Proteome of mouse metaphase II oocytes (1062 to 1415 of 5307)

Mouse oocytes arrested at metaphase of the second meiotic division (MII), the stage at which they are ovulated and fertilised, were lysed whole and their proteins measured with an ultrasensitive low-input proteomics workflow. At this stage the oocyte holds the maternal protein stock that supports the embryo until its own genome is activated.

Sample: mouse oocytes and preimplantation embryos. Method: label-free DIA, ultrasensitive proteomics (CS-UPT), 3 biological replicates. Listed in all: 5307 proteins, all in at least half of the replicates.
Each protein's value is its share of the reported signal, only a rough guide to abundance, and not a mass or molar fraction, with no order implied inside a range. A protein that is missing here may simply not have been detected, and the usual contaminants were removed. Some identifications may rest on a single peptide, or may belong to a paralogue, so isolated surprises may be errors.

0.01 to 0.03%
gene name,name
Abce1,ATP-binding cassette sub-family E member 1
Abr,Active breakpoint cluster region-related protein
Acaa1a,"3-ketoacyl-CoA thiolase A, peroxisomal"
Acad10,Acyl-CoA dehydrogenase family member 10
Acad11,Acyl-CoA dehydrogenase family member 11
Acad9,"Complex I assembly factor ACAD9, mitochondrial"
Accsl,Probable inactive 1-aminocyclopropane-1-carboxylate synthase-like protein 2
Acly,ATP-citrate synthase
Acox2,Peroxisomal acyl-coenzyme A oxidase 2
Ahsa2,Activator of 90 kDa heat shock protein ATPase homolog 2
Akt3,RAC-gamma serine/threonine-protein kinase
Amacr,Alpha-methylacyl-CoA racemase
Amfr,E3 ubiquitin-protein ligase AMFR
Ankfy1,Rabankyrin-5
Ankrd17,Ankyrin repeat domain-containing protein 17
Anxa5,Annexin A5
Api5,Apoptosis inhibitor 5
Arhgap1,Rho GTPase-activating protein 1
Arl8a,ADP-ribosylation factor-like protein 8A
Arpc2,Actin-related protein 2/3 complex subunit 2
Arpp19,cAMP-regulated phosphoprotein 19
Aspm,Abnormal spindle-like microcephaly-associated protein homolog
Asz1,"Ankyrin repeat, SAM and basic leucine zipper domain-containing protein 1"
Atg12,Ubiquitin-like protein ATG12
Atic,Bifunctional purine biosynthesis protein ATIC
Atp2c1,Calcium-transporting ATPase type 2C member 1
Atp5pf,"ATP synthase peripheral stalk subunit F6, mitochondrial"
Atp6v0a1,V-type proton ATPase 116 kDa subunit a 1
Atp6v1d,V-type proton ATPase subunit D
Atp6v1g1,V-type proton ATPase subunit G 1
Atp6v1g3,V-type proton ATPase subunit G 3
Atp8a1,Phospholipid-transporting ATPase IA
Bcap31,B-cell receptor-associated protein 31
Bcar3,Breast cancer anti-estrogen resistance protein 3 homolog
Bin2,Bridging integrator 2
Bri3,Membrane protein BRI3
Bub3,Mitotic checkpoint protein BUB3
Camk2g,Calcium/calmodulin-dependent protein kinase type II subunit gamma
Capza2,F-actin-capping protein subunit alpha-2
Cars2,"Probable cysteine--tRNA ligase, mitochondrial"
Ccdc50,Coiled-coil domain-containing protein 50
Cd164l2,CD164 sialomucin-like 2 protein
Cd2bp2,CD2 antigen cytoplasmic tail-binding protein 2
Cdca5,Sororin
Cdt1,DNA replication factor Cdt1
Cenpe,Centromere-associated protein E
Chchd2,Coiled-coil-helix-coiled-coil-helix domain-containing protein 2
Chmp2b,Charged multivesicular body protein 2b
Chordc1,Cysteine and histidine-rich domain-containing protein 1
Ciao2b,Cytosolic iron-sulfur assembly component 2B
Cirbp,Cold-inducible RNA-binding protein
Cisd1,CDGSH iron-sulfur domain-containing protein 1
Ckap2,Cytoskeleton-associated protein 2
Clptm1,Putative lipid scramblase CLPTM1
Cmpk2,"UMP-CMP kinase 2, mitochondrial"
Cnbp,CCHC-type zinc finger nucleic acid binding protein
Cndp2,Cytosolic non-specific dipeptidase
Cnn3,Calponin-3
Cnot11,CCR4-NOT transcription complex subunit 11
Cnot3,CCR4-NOT transcription complex subunit 3
Coasy,Bifunctional coenzyme A synthase
Cobll1,Cordon-bleu protein-like 1
Cops3,COP9 signalosome complex subunit 3
Copz1,Coatomer subunit zeta-1
Coro1b,Coronin-1B
Cpsf3,Cleavage and polyadenylation specificity factor subunit 3
Creld2,Protein disulfide isomerase Creld2
Crk,Adapter molecule crk
Csnk1a1,Casein kinase I isoform alpha
Csnk2a1,Casein kinase II subunit alpha
Cstf2,Cleavage stimulation factor subunit 2
Ctnna1,Catenin alpha-1
Ctnnd1,Catenin delta-1
Ctps2,CTP synthase 2
Ctsd,Cathepsin D
Czib,CXXC motif containing zinc binding protein
Dars1,"Aspartate--tRNA ligase, cytoplasmic"
Dbi,Acyl-CoA-binding protein
Dbnl,Drebrin-like protein
Dctn1,Dynactin subunit 1
Dcun1d5,DCN1-like protein 5
Depdc7,DEP domain-containing protein 7
Dhrs1,Dehydrogenase/reductase SDR family member 1
Dicer1,Endoribonuclease Dicer
Dlgap5,Disks large-associated protein 5
Dnajb11,DnaJ homolog subfamily B member 11
Dnajb4,DnaJ homolog subfamily B member 4
Dnajc3,DnaJ homolog subfamily C member 3
Dnajc8,DnaJ homolog subfamily C member 8
Dnmt3a,DNA (cytosine-5)-methyltransferase 3A
Dop1b,Protein DOP1B
Dpm1,Dolichol-phosphate mannosyltransferase subunit 1
Dsp,Desmoplakin
Dync1i2,Cytoplasmic dynein 1 intermediate chain 2
Dync1li1,Cytoplasmic dynein 1 light intermediate chain 1
Dynll1,"Dynein light chain 1, cytoplasmic"
Echdc3,"Enoyl-CoA hydratase domain-containing protein 3, mitochondrial"
Echs1,"Enoyl-CoA hydratase, mitochondrial"
Eci1,"Enoyl-CoA delta isomerase 1, mitochondrial"
Eif2s3x,"Eukaryotic translation initiation factor 2 subunit 3, X-linked"
Eif3e,Eukaryotic translation initiation factor 3 subunit E
Eif3g,Eukaryotic translation initiation factor 3 subunit G
Eif3i,Eukaryotic translation initiation factor 3 subunit I
Eif3l,Eukaryotic translation initiation factor 3 subunit L
Eno3,Beta-enolase
Entpd1,Ectonucleoside triphosphate diphosphohydrolase 1
Epb41l2,Band 4.1-like protein 2
Ern1,Serine/threonine-protein kinase/endoribonuclease IRE1
Ero1b,ERO1-like protein beta
Esrp1,Epithelial splicing regulatory protein 1
Esrp2,Epithelial splicing regulatory protein 2
Etfa,"Electron transfer flavoprotein subunit alpha, mitochondrial"
Fam107b,Protein FAM107B
Fam83g,Protein FAM83G
Fam98a,Protein FAM98A
Farsa,Phenylalanine--tRNA ligase alpha subunit
Fermt2,Fermitin family homolog 2
Fip1l1,Pre-mRNA 3'-end-processing factor FIP1
Fkbp3,Peptidyl-prolyl cis-trans isomerase FKBP3
Fmnl3,Formin-like protein 3
Fubp1,Far upstream element-binding protein 1
Galk1,Galactokinase
Gclm,Glutamate--cysteine ligase regulatory subunit
Gfer,FAD-linked sulfhydryl oxidase ALR
Gfpt1,Glutamine--fructose-6-phosphate aminotransferase [isomerizing] 1
Glud1,"Glutamate dehydrogenase 1, mitochondrial"
Gnb4,Guanine nucleotide-binding protein subunit beta-4
Gng12,Guanine nucleotide-binding protein G(I)/G(S)/G(O) subunit gamma-12
Gnpda1,Glucosamine-6-phosphate deaminase 1
Golga2,Golgin subfamily A member 2
Golga5,Golgin subfamily A member 5
Gpx1,Glutathione peroxidase 1
Grb2,Growth factor receptor-bound protein 2
Grpel1,"GrpE protein homolog 1, mitochondrial"
Hat1,Histone acetyltransferase type B catalytic subunit
Hectd1,E3 ubiquitin-protein ligase HECTD1
Hgs,Hepatocyte growth factor-regulated tyrosine kinase substrate
Hibadh,"3-hydroxyisobutyrate dehydrogenase, mitochondrial"
Hip1r,Huntingtin-interacting protein 1-related protein
Hm13,Signal peptide peptidase
Hmg20a,High mobility group protein 20A
Hmga2,High mobility group protein HMGI-C
Hmgcs1,"Hydroxymethylglutaryl-CoA synthase, cytoplasmic"
Hnrnpd,Heterogeneous nuclear ribonucleoprotein D0
Hnrnpl,Heterogeneous nuclear ribonucleoprotein L
Hnrnpu,Heterogeneous nuclear ribonucleoprotein U
Hook1,Protein Hook homolog 1
Hpf1,Histone PARylation factor 1
Hsd17b8,(3R)-3-hydroxyacyl-CoA dehydrogenase
Idh3g,"Isocitrate dehydrogenase [NAD] subunit gamma 1, mitochondrial"
Inpp5f,Phosphatidylinositide phosphatase SAC2
Ireb2,Iron-responsive element-binding protein 2
Isca1,"Iron-sulfur cluster assembly 1 homolog, mitochondrial"
Itpa,Inosine triphosphate pyrophosphatase
Itsn2,Intersectin-2
Jpt1,Jupiter microtubule associated homolog 1
Kars1,Lysine--tRNA ligase
Kgd4,Alpha-ketoglutarate dehydrogenase component 4
Kif11,Kinesin-like protein KIF11
Kif14,Kinesin-like protein KIF14
Kif2a,Kinesin-like protein KIF2A
Kif2c,Kinesin-like protein KIF2C
Kif3a,Kinesin-like protein KIF3A
Kifc1,Kinesin-like protein KIFC1
Kit,Mast/stem cell growth factor receptor Kit
Kpna6,Importin subunit alpha-7
Lamtor1,Ragulator complex protein LAMTOR1
Lamtor5,Ragulator complex protein LAMTOR5
Larp4,La-related protein 4
Lgalsl2,Galectin-like protein 2
Lhfpl2,LHFPL tetraspan subfamily member 2 protein
Lman2,Vesicular integral-membrane protein VIP36
Lmna,Prelamin-A/C
Lmnb1,Lamin-B1
Lmo1,Rhombotin-1
Lrrc40,Leucine-rich repeat-containing protein 40
Lsm4,U6 snRNA-associated Sm-like protein LSm4
Lypla1,Acyl-protein thioesterase 1
Map2k1,Dual specificity mitogen-activated protein kinase kinase 1
Mark2,Serine/threonine-protein kinase MARK2
Mat2a,S-adenosylmethionine synthase isoform type-2
Mcm3,DNA replication licensing factor MCM3
Meak7,MTOR-associated protein MEAK7
Mgst3,"Glutathione S-transferase 3, mitochondrial"
Micos10,MICOS complex subunit Mic10
Mindy1,Ubiquitin carboxyl-terminal hydrolase MINDY-1
Mms19,MMS19 nucleotide excision repair protein homolog
Mocs3,Adenylyltransferase and sulfurtransferase MOCS3
Msh6,DNA mismatch repair protein Msh6
Mtarc2,Mitochondrial amidoxime reducing component 2
Mycbp,c-Myc-binding protein
Myo10,Unconventional myosin-X
Myo1c,Unconventional myosin-Ic
Myo6,Unconventional myosin-VI
Nap1l1,Nucleosome assembly protein 1-like 1
Naprt,Nicotinate phosphoribosyltransferase
Ncstn,Nicastrin
Ndufa12,NADH dehydrogenase [ubiquinone] 1 alpha subcomplex subunit 12
Ndufb11,"NADH dehydrogenase [ubiquinone] 1 beta subcomplex subunit 11, mitochondrial"
Ndufb6,NADH dehydrogenase [ubiquinone] 1 beta subcomplex subunit 6
Ndufs2,"NADH dehydrogenase [ubiquinone] iron-sulfur protein 2, mitochondrial"
Nfs1,Cysteine desulfurase
Nle1,Notchless protein homolog 1
Nomo1,BOS complex subunit NOMO1
Nopchap1,NOP protein chaperone 1
Nploc4,Nuclear protein localization protein 4 homolog
Npm1,Nucleophosmin
Nras,GTPase NRas
Nrdc,Nardilysin
Nsun2,RNA cytosine C(5)-methyltransferase NSUN2
Nudt14,Uridine diphosphate glucose pyrophosphatase NUDT14
Nup107,Nuclear pore complex protein Nup107
Nup133,Nuclear pore complex protein Nup133
Nup214,Nuclear pore complex protein Nup214
Nup54,Nuclear pore complex protein Nup54
Nutf2,Nuclear transport factor 2
Ociad1,OCIA domain-containing protein 1
Oxsr1,Serine/threonine-protein kinase OSR1
Pcca,"Propionyl-CoA carboxylase alpha chain, mitochondrial"
Pdia5,Protein disulfide-isomerase A5
Pdlim1,PDZ and LIM domain protein 1
Pex5,Peroxisomal targeting signal 1 receptor
Pfdn6,Prefoldin subunit 6
Pgm2,Phosphopentomutase
Phgdh,D-3-phosphoglycerate dehydrogenase
Pigs,GPI-anchor transamidase component PIGS
Pik3c3,Phosphatidylinositol 3-kinase catalytic subunit type 3
Pik3cd,"Phosphatidylinositol 4,5-bisphosphate 3-kinase catalytic subunit delta isoform"
Pip4k2c,Phosphatidylinositol 5-phosphate 4-kinase type-2 gamma
Pitpna,Phosphatidylinositol transfer protein alpha isoform
Plk1,Serine/threonine-protein kinase PLK1
Pnpo,Pyridoxine-5'-phosphate oxidase
Pnpt1,"Polyribonucleotide nucleotidyltransferase 1, mitochondrial"
Polr2g,DNA-directed RNA polymerase II subunit RPB7
Ppp1ca,Serine/threonine-protein phosphatase PP1-alpha catalytic subunit
Ppp2ca,Serine/threonine-protein phosphatase 2A catalytic subunit alpha isoform
Ppp2r2d,Serine/threonine-protein phosphatase 2A 55 kDa regulatory subunit B delta isoform
Ppp4r1,Serine/threonine-protein phosphatase 4 regulatory subunit 1
Prc1,Protein regulator of cytokinesis 1
Prkcd,Protein kinase C delta type
Prpf6,Pre-mRNA-processing factor 6
Prss16,Thymus-specific serine protease
Psma4,Proteasome subunit alpha type-4
Psmd13,26S proteasome non-ATPase regulatory subunit 13
Psmd14,26S proteasome non-ATPase regulatory subunit 14
Psmd4,26S proteasome non-ATPase regulatory subunit 4
Psme3,Proteasome activator complex subunit 3
Psme3ip1,PSME3-interacting protein
Ptgfrn,Prostaglandin F2 receptor negative regulator
Rab9a,Ras-related protein Rab-9A
Rars2,"Probable arginine--tRNA ligase, mitochondrial"
Rdh10,Retinol dehydrogenase 10
Reep2,Receptor expression-enhancing protein 2
Rida,2-iminobutanoate/2-iminopropanoate deaminase
Rpl28,Large ribosomal subunit protein eL28
Rpl30,Large ribosomal subunit protein eL30
Rpl35,Large ribosomal subunit protein uL29
Rpl36,Large ribosomal subunit protein eL36
Rpl36a,Large ribosomal subunit protein eL42
Rpl39,Large ribosomal subunit protein eL39
Rpl9,Large ribosomal subunit protein uL6
Rplp2,Large ribosomal subunit protein P2
Rpn2,Dolichyl-diphosphooligosaccharide--protein glycosyltransferase subunit 2
Rps15,Small ribosomal subunit protein uS19
Rps15a,Small ribosomal subunit protein uS8
Rps27l,Small ribosomal subunit protein eS27-like
Rps28,Small ribosomal subunit protein eS28
Rps29,Small ribosomal subunit protein uS14
Rps6ka1,Ribosomal protein S6 kinase alpha-1
Rrm1,Ribonucleoside-diphosphate reductase large subunit
RTRAF,"RNA transcription, translation and transport factor protein"
Rubcn,Run domain Beclin-1-interacting and cysteine-rich domain-containing protein
Sae1,SUMO-activating enzyme subunit 1
Sall4,Sal-like protein 4
Samhd1,Deoxynucleoside triphosphate triphosphohydrolase SAMHD1
Sar1a,Small COPII coat GTPase SAR1A
Sarnp,SAP domain-containing ribonucleoprotein
Scamp3,Secretory carrier-associated membrane protein 3
Sec13,Protein SEC13 homolog
Sec22a,Vesicle-trafficking protein SEC22a
Selenof,Selenoprotein F
Senp8,Sentrin-specific protease 8
Sh3glb2,Endophilin-B2
Sh3kbp1,SH3 domain-containing kinase-binding protein 1
Slc25a10,Mitochondrial dicarboxylate carrier
Slc25a15,Mitochondrial ornithine transporter 1
Slc35b2,Adenosine 3'-phospho 5'-phosphosulfate transporter 1
Slit2,Slit homolog 2 protein
Smc2,Structural maintenance of chromosomes protein 2
Smc4,Structural maintenance of chromosomes protein 4
Sms,Spermine synthase
Snrpd2,Small nuclear ribonucleoprotein Sm D2
Snx18,Sorting nexin-18
Spast,Spastin
Specc1l,Cytospin-A
Srpk1,SRSF protein kinase 1
Srpra,Signal recognition particle receptor subunit alpha
Srsf2,Serine/arginine-rich splicing factor 2
Ssbp1,"Single-stranded DNA-binding protein, mitochondrial"
Stard13,StAR-related lipid transfer protein 13
Stg,Uncharacterized protein C6orf15 homolog
Stx12,Syntaxin-12
Supt16h,FACT complex subunit SPT16
Taldo1,Transaldolase
Tax1bp1,Tax1-binding protein 1 homolog
Tbcd,Tubulin-specific chaperone D
Tcl1b1,Protein TCL1B1
Tcl1b4,Protein TCL1B4
Tecr,Very-long-chain enoyl-CoA reductase
Timm10,Mitochondrial import inner membrane translocase subunit Tim10
Timm50,Mitochondrial import inner membrane translocase subunit TIM50
Tln2,Talin-2
Tm7sf3,Transmembrane 7 superfamily member 3
Tm9sf3,Transmembrane 9 superfamily member 3
Tmod3,Tropomodulin-3
Tmsb10,Thymosin beta-10
Tnks1bp1,182 kDa tankyrase-1-binding protein
Tonsl,Tonsoku-like protein
Tpx2,Targeting protein for Xklp2
Trappc1,Trafficking protein particle complex subunit 1
Trappc5,Trafficking protein particle complex subunit 5
Trip12,E3 ubiquitin-protein ligase TRIP12
Trmt11,tRNA (guanine(10)-N(2))-methyltransferase TRMT11
Trmt112,Multifunctional methyltransferase subunit TRM112-like protein
Tsnax,Translin-associated protein X
Ttc4,Tetratricopeptide repeat protein 4
Ttc9c,Tetratricopeptide repeat protein 9C
Ttll12,Tubulin--tyrosine ligase-like protein 12
Tuba1c,Tubulin alpha-1C chain
Tubb3,Tubulin beta-3 chain
Tubg2,Tubulin gamma-2 chain
Ubac2,Ubiquitin-associated domain-containing protein 2
Ube2o,(E3-independent) E2 ubiquitin-conjugating enzyme UBE2O
Ube2t,Ubiquitin-conjugating enzyme E2 T
Ubl7,Ubiquitin-like protein 7
Ubxn4,UBX domain-containing protein 4
Ufl1,E3 UFM1-protein ligase 1
Uqcc2,Ubiquinol-cytochrome c reductase complex assembly factor 2
Uvrag,UV radiation resistance-associated protein
Vma21,Vacuolar ATPase assembly integral membrane protein Vma21
Vps29,Vacuolar protein sorting-associated protein 29
Vti1b,Vesicle transport through interaction with t-SNAREs homolog 1B
Wars1,"Tryptophan--tRNA ligase, cytoplasmic"
Wdr26,WD repeat-containing protein 26
Wee2,Wee1-like protein kinase 2
Wnk2,Serine/threonine-protein kinase WNK2
Xpo1,Exportin-1
Xrn2,5'-3' exoribonuclease 2
Ythdc1,YTH domain-containing protein 1
Zc3h6,Zinc finger CCCH domain-containing protein 6
Zcchc8,Zinc finger CCHC domain-containing protein 8
Zfpl1,Zinc finger protein-like 1
Znf513,Zinc finger protein 513
Zw10,Centromere/kinetochore protein zw10 homolog